**O-Phospho-4-hydroxy-L-threonine**

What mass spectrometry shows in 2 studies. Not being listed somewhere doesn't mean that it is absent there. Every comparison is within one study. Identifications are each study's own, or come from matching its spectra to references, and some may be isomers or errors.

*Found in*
cultured cells (Escherichia coli) — 1 study
feces (Mus musculus) — 1 study

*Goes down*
high-cellulose purified diet with 8% inulin vs low-fiber purified diet, both with anti-PD-1 — feces of female C57BL/6J mice bearing subcutaneous tumors — 2.1x (n=6)